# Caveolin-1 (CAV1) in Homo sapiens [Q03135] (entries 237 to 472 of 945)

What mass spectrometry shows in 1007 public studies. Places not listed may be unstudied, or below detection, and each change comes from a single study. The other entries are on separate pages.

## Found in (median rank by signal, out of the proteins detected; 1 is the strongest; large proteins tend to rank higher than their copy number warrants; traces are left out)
  LPS141 cells: rank 650 of 6600 (1 study)
  HPDE cells: rank 400 of 2500 (1 study)
  carotid atherosclerotic plaque: rank 440 of 3000 (2 studies, 420 to 460)
  thyroid gland: rank 510 of 4100 (2 studies, 250 to 780)
  epithelial cells: rank 440 of 2900 (1 study)
  ARPE-19 cells: rank 670 of 6600 (2 studies, 590 to 740)
  UM-UC-3 cells: rank 540 of 4100 (2 studies, 400 to 680)
  NCI-H2030 cells: rank 630 of 5600 (2 studies, 390 to 860)
  adrenal gland: rank 670 of 6300 (3 studies, 640 to 2700)
  MSTO-211H spheroids: rank 160 of 360 (1 study)
  HepaRG cells: rank 400 of 2200 (3 studies, 230 to 410)
  hTERT RPE-1 cells: rank 720 of 7100 (3 studies, 540 to 890)
  seminal vesicle: rank 360 of 1800 (1 study)
  right atrium: rank 620 of 5200 (2 studies, 430 to 810)
  H460 cells: rank 470 of 3000 (1 study)
  MDA-MB-231 cells: rank 560 of 4200 (37 studies, middle half 240 to 770)
  iPSC-derived myoblasts: rank 660 of 5700 (1 study)
  breast cell lines: rank 430 of 2300 (1 study)
  ileum: rank 520 of 3500 (1 study)
  VM-Cub-1 cells: rank 430 of 2400 (1 study)
  SK-N-SH cells (Homo sapiens with West Nile virus): rank 500 of 3200 (1 study)
  lung fibroblasts on scaffold: rank 180 of 390 (1 study)
  HFE145 cells: rank 440 of 2400 (1 study)
  A549 cells (Homo sapiens with Severe acute respiratory syndrome coronavirus 2): rank 610 of 4500 (3 studies, 360 to 1200)
  LN-229 cells: rank 300 of 1100 (1 study)
  SUIT-2 cells: rank 460 of 2500 (1 study)
  internal thoracic artery endothelial cells: rank 500 of 3000 (1 study)
  lung: rank 510 of 3100 (11 studies, middle half 71 to 760)
  endothelial cells: rank 480 of 2700 (2 studies, 320 to 640)
  SK-N-SH cells (Homo sapiens with Japanese encephalitis virus): rank 530 of 3200 (1 study)
  testis: rank 580 of 3900 (2 studies, 200 to 960)
  epiretinal membrane: rank 320 of 1200 (1 study)
  SUM159PT cells: rank 700 of 5600 (6 studies, 270 to 1300)
  NCI-H23 cells: rank 750 of 6100 (2 studies, 670 to 820)
  bone marrow-derived mesenchymal stromal cells: rank 250 of 650 (1 study)
  NCH82 cells: rank 500 of 2600 (1 study)
  A1847 cells: rank 650 of 4400 (1 study)
  colon mucosa: rank 600 of 3700 (4 studies, 540 to 830)
  HT-1080 cells: rank 700 of 5000 (5 studies, 190 to 1700)
  DAOY cells: rank 770 of 5900 (2 studies, 400 to 1100)
  skin organoid epidermis: rank 860 of 7100 (1 study)
  skeletal muscle: rank 470 of 2100 (17 studies, middle half 380 to 560)
  HUVEC-CS cells: rank 790 of 5900 (1 study)
  myospheres: rank 510 of 2500 (1 study)
  pancreatic neuroendocrine neoplasm: rank 870 of 7000 (1 study)
  skeletal muscle fibers: rank 480 of 2200 (7 studies, 330 to 840)
  oral squamous cell carcinoma: rank 700 of 4600 (1 study)
  pancreatic tumor: rank 960 of 8200 (2 studies, 820 to 1100)
  WPMY-1 cells: rank 590 of 3100 (1 study)
  OVCAR-8 cells: rank 690 of 4100 (2 studies, 480 to 900)
  fibroblastic foci: rank 480 of 2000 (2 studies, 350 to 610)
  HCCLM3 cells: rank 830 of 5800 (1 study)
  SCaBER cells: rank 800 of 5400 (1 study)
  pancreatic stellate cells: rank 570 of 2800 (2 studies, 390 to 760)
  mammary gland: rank 340 of 950 (1 study)
  HFFF-TERT fibroblasts (Homo sapiens with Human betaherpesvirus 5): rank 920 of 7000 (2 studies, 770 to 1100)
  meninges: rank 580 of 2800 (2 studies, 140 to 1000)
  dermal microvascular endothelial cells: rank 910 of 6700 (2 studies, 330 to 1500)
  intrahepatic cholangiocarcinoma cell lines: rank 580 of 2700 (1 study)
  dental pulp stem cells: rank 740 of 4400 (1 study)
  mature scar: rank 420 of 1400 (1 study)
  2102Ep cells: rank 640 of 3200 (1 study)
  A549 cells: rank 890 of 6200 (30 studies, middle half 440 to 1100)
  PANC-1 and stellate cell co-culture: rank 510 of 2000 (1 study)
  trophectoderm stem cells: rank 630 of 3000 (1 study)
  HCT116 cells: rank 870 of 5600 (30 studies, middle half 600 to 1200)
  lung tumor: rank 820 of 4700 (5 studies, 510 to 2700)
  outer annulus fibrosus: rank 460 of 1500 (1 study)
  inner annulus fibrosus: rank 370 of 970 (1 study)
  HFFF2 cells (Homo sapiens with Human betaherpesvirus 5): rank 990 of 6800 (1 study)
  cancer cell lines: rank 980 of 6600 (1 study)
  cartilage chondrocytes: rank 670 of 3100 (1 study)
  proximal colon: rank 480 of 1600 (1 study)
  melanoma tumor: rank 640 of 2700 (1 study)
  metastatic pancreatic ductal adenocarcinoma tumor: rank 1000 of 7000 (1 study)
  RH36 cells: rank 810 of 4300 (1 study)
  WM239A cells: rank 1100 of 7200 (1 study)
  cardiac microtissue: rank 720 of 3300 (1 study)
  craniopharyngioma: rank 750 of 3600 (1 study)
  melanoma: rank 1100 of 7300 (3 studies, 820 to 2600)
  U-87 MG cells: rank 910 of 5200 (4 studies, 300 to 1000)
  liver spheroids: rank 970 of 5900 (1 study)
  iPSC-derived cardioids: rank 860 of 4600 (1 study)
  HFE cells: rank 520 of 1700 (1 study)
  cortex-derived Silk-Ovarioids: rank 310 of 580 (1 study)
  teratoma: rank 760 of 3400 (1 study)
  skin tumor: rank 1000 of 6500 (1 study)
  olfactory bulb: rank 750 of 3300 (1 study)
  HBLAK cells: rank 640 of 2400 (1 study)
  placenta: rank 580 of 2000 (2 studies, 380 to 790)
  anterior lens capsule: rank 960 of 5500 (1 study)
  A549 cells (Homo sapiens with Human adenovirus C serotype 5): rank 980 of 5600 (1 study)
  stem cell-derived cardiomyocyte aggregates: rank 820 of 4000 (1 study)
  NP/inner annulus fibrosus: rank 410 of 990 (1 study)
  Hs68 cells: rank 450 of 1200 (1 study)
  H4 cells: rank 940 of 5100 (1 study)
  lung adenocarcinoma cells: rank 1100 of 7100 (2 studies, 580 to 1600)
  urothelial cells: rank 1100 of 7500 (1 study)
  menstrual blood-derived mesenchymal stem cells: rank 480 of 1300 (1 study)
  RD cells: rank 1200 of 7700 (2 studies)
  pancreatic ductal adenocarcinoma xenograft (Homo sapiens with Mus musculus): rank 710 of 2800 (1 study)
  terminal ileum: rank 520 of 1500 (1 study)
  distal colon: rank 530 of 1600 (1 study)
  bladder cancer cell lines: rank 940 of 4900 (1 study)
  ascending colon: rank 640 of 2300 (1 study)
  SW1710 cells: rank 680 of 2500 (1 study)
  cultured cancer cells: rank 1200 of 8300 (1 study)
  SF188 cells: rank 730 of 2800 (1 study)
  Ewing sarcoma xenograft tumors (Homo sapiens with Mus musculus): rank 1100 of 5600 (1 study)
  PSN1 cells: rank 1400 of 8900 (1 study)
  Panc-1 cells: rank 1100 of 5900 (7 studies, 700 to 1500)
  medulla-derived Silk-Ovarioids: rank 350 of 580 (1 study)
  retina: rank 930 of 4100 (2 studies, 890 to 970)
  kidney: rank 910 of 3800 (4 studies, 510 to 2200)
  Capan-2 cells: rank 900 of 3700 (2 studies, 590 to 1200)
  SK-N-SH cells (Homo sapiens with Severe acute respiratory syndrome coronavirus 2): rank 1000 of 4600 (1 study)
  A549 cells (Homo sapiens with Simian adenovirus Y25 with Severe acute respiratory syndrome coronavirus 2): rank 1200 of 6400 (1 study)
  prostate: rank 760 of 2500 (4 studies, 170 to 4700)
  Ishikawa cells: rank 960 of 3900 (1 study)
  OE33 cells: rank 1000 of 4600 (2 studies, 770 to 1300)
  glioblastoma cells: rank 1200 of 6400 (5 studies, 170 to 2000)
  BPH1 cells: rank 610 of 1600 (1 study)
  urothelial cells (Homo sapiens with BK polyomavirus): rank 1400 of 7500 (1 study)
  iPSC-derived cardiomyocytes: rank 1200 of 6000 (7 studies, 550 to 7000)
  low-grade serous ovarian carcinoma cell lines: rank 1200 of 5500 (1 study)
  astrocytes: rank 990 of 4000 (3 studies, 400 to 1100)
  vertebral bone marrow: rank 440 of 760 (1 study)
  Caki-1 cells: rank 660 of 1700 (2 studies, 530 to 780)
  HFF cells infected with parasites (Toxoplasma gondii with Homo sapiens): rank 1000 of 4000 (1 study)
  thyroid: rank 700 of 1900 (3 studies, 600 to 860)
  ovarian tumor: rank 1400 of 7300 (3 studies, 820 to 2500)
  AC16 cells (Homo sapiens with Severe acute respiratory syndrome coronavirus 2): rank 1100 of 4400 (1 study)
  JHOC-5 cells: rank 1400 of 6900 (2 studies, 520 to 2200)
  786-O cells: rank 660 of 1600 (1 study)
  nasal epithelium ALI culture (Homo sapiens with Severe acute respiratory syndrome coronavirus 2): rank 1100 of 4300 (1 study)
  MKN45 cells: rank 830 of 2400 (1 study)
  HK-2 cells (Homo sapiens with Severe acute respiratory syndrome coronavirus 2): rank 1100 of 4300 (1 study)
  A549-ACE2 cells: rank 1300 of 5700 (3 studies, 430 to 2600)
  NCI-H838 cells: rank 950 of 3100 (1 study)
  cardiac organoids: rank 1200 of 5200 (2 studies, 1200 to 1300)
  tumor: rank 1400 of 6200 (1 study)
  CHME3 cells: rank 1100 of 3800 (1 study)
  A549-ACE2 cells (Homo sapiens with Severe acute respiratory syndrome coronavirus 2): rank 1300 of 5700 (3 studies, 400 to 2500)
  duodenum: rank 650 of 1300 (2 studies, 380 to 920)
  sonicate fluid: rank 940 of 2700 (1 study)
  iris: rank 940 of 2800 (1 study)
  A375R cells: rank 1400 of 5600 (1 study)
  transplanted colon organoids: rank 1200 of 4700 (1 study)
  kidney tubulointerstitium: rank 1500 of 6800 (1 study)
  HCA2 fibroblasts: rank 810 of 2000 (1 study)
  osteosarcoma cells: rank 1600 of 7100 (1 study)
  H292 cells: rank 750 of 1700 (1 study)
  nasal epithelium ALI culture: rank 1200 of 4300 (1 study)
  esophagus: rank 1100 of 3400 (5 studies, 80 to 1600)
  sural nerve: rank 570 of 920 (1 study)
  MIA PaCa-2 cells: rank 1400 of 5600 (8 studies, middle half 1100 to 2000)
  PC-3 cells: rank 1500 of 6400 (9 studies, middle half 1300 to 2600)
  U2OS cells: rank 1400 of 5200 (18 studies, middle half 700 to 1800)
  low-grade serous ovarian cancer cells: rank 1200 of 3400 (1 study)
  Huh7 cells: rank 1700 of 7200 (7 studies, 360 to 5700)
  AsPC-1 cells: rank 1600 of 6700 (1 study)
  SUIT-2.028 cells: rank 840 of 1700 (1 study)
  colorectal tumor: rank 1300 of 4000 (5 studies, 990 to 1800)
  BJ fibroblasts: rank 1000 of 2500 (1 study)
  MelJuSo cells: rank 1400 of 5000 (2 studies, 350 to 2600)
  H1688 cells: rank 950 of 2200 (1 study)
  tonsil: rank 1200 of 3600 (2 studies, 610 to 1900)
  coronary artery: rank 620 of 880 (1 study)
  dermal interstitial fluid: rank 750 of 1300 (1 study)
  granulosa cells: rank 1400 of 4600 (3 studies, 800 to 2100)
  MDA-MB-435 cells: rank 950 of 2000 (1 study)
  kidney cortex: rank 1500 of 4600 (2 studies, 1200 to 1700)
  trigeminal ganglion: rank 1000 of 2300 (1 study)
  A431/CCKBR cells: rank 1300 of 3500 (1 study)
  luminal progenitor cells: rank 1600 of 5800 (1 study)
  H226 cells: rank 1200 of 3100 (1 study)
  high-grade glioma: rank 1500 of 4600 (1 study)
  SCC13 cells: rank 1400 of 4400 (1 study)
  A375 cells: rank 1700 of 5800 (15 studies, middle half 400 to 2500)
  HFFF-TERT fibroblasts (Homo sapiens with human cytomegalovirus): rank 1700 of 5800 (1 study)
  Flp-In T-REx 293 cells: rank 2000 of 8300 (1 study)
  cervical squamous cell carcinoma cells: rank 1800 of 6300 (1 study)
  lymph node: rank 1000 of 2000 (1 study)
  pancreatic islets: rank 1600 of 4700 (3 studies, 660 to 2800)
  C-28/I2 cells: rank 1400 of 3800 (1 study)
  AMO-1 cells: rank 1700 of 5300 (1 study)
  esophageal epithelium: rank 1200 of 2500 (1 study)
  SK-MEL-28 cells: rank 2000 of 7000 (2 studies, 1800 to 2100)
  pheochromocytoma cells: rank 1500 of 3600 (1 study)
  HPAF-II cells: rank 1400 of 3400 (2 studies, 1200 to 1700)
  liver: rank 1700 of 4800 (18 studies, middle half 990 to 2000)
  NCI-H1568 cells: rank 2100 of 7200 (1 study)
  brainstem: rank 1600 of 4000 (1 study)
  jejunal mucosa: rank 2000 of 6400 (1 study)
  MEL202 R625G-DEG cells: rank 2200 of 7900 (1 study)
  MDA-MB-231-LM2 cells: rank 1900 of 5600 (1 study)
  T-REx-293 cells: rank 2100 of 7100 (2 studies, 2100 to 2200)
  Burkitt lymphoma tumor: rank 1800 of 4900 (1 study)
  LM2 cells: rank 2200 of 7400 (1 study)
  lentoid bodies: rank 2400 of 8700 (1 study)
  RT-112 cells: rank 1300 of 2600 (1 study)
  SK-MEL-2 cells: rank 2100 of 6600 (1 study)
  breast tumor: rank 1800 of 4900 (3 studies, 1400 to 1900)
  urothelial tumor cells: rank 1600 of 3700 (1 study)
  ABC-1 cells: rank 1500 of 3300 (1 study)
  H4 neuroglioma cells: rank 1600 of 3500 (1 study)
  DLD-1 cells: rank 2600 of 8900 (3 studies, 2300 to 3000)
  liver metastasis: rank 2300 of 7000 (1 study)
  skull: rank 1800 of 4200 (2 studies, 1800 to 1900)
  naive pluripotent stem cells: rank 1800 of 4300 (1 study)
  ovarian clear cell carcinoma cells: rank 2200 of 6100 (1 study)
  prefrontal cortex: rank 2600 of 8500 (1 study)
  epidermis: rank 1300 of 2300 (3 studies, 690 to 1400)
  metastatic tumor: rank 1300 of 2100 (1 study)
  BT-20 cells: rank 2600 of 8100 (1 study)
  A549-hACE2 cells: rank 2300 of 6700 (1 study)
  ChiPS4 cells: rank 1800 of 3900 (1 study)
  skull bone marrow: rank 1900 of 4300 (1 study)
  pancreatic stroma: rank 2100 of 5300 (1 study)
  A549-hACE2 cells (Homo sapiens with Severe acute respiratory syndrome coronavirus 2): rank 2400 of 6700 (1 study)
  H1299 cells: rank 2500 of 7500 (2 studies, 1500 to 3600)
  CaOV3 cells: rank 2100 of 5000 (1 study)
  colon cancer cells: rank 2300 of 6100 (1 study)
  OVCAR-3 cells: rank 2700 of 8700 (2 studies, 2200 to 3300)
  MCF7 cells: rank 1900 of 4000 (9 studies, middle half 1700 to 3500)
  MKN cells: rank 1400 of 2200 (1 study)
  pancreas: rank 1500 of 2600 (5 studies, 660 to 2500)
  ovarian carcinoma: rank 2000 of 4400 (1 study)
  MDA-MB-468 cells: rank 2800 of 8800 (2 studies, 2400 to 3200)
  KURAMOCHI cells: rank 2200 of 5100 (1 study)
  HCC1937 cells: rank 2000 of 4100 (1 study)
  epithelium overlying fibroblastic foci: rank 1500 of 2500 (1 study)
  RERF-LC-KJ cells: rank 1800 of 3300 (1 study)
  rectal cancer: rank 2000 of 4000 (1 study)
  pluripotent stem cells: rank 2300 of 5600 (1 study)
  premotor cortex: rank 1900 of 3700 (1 study)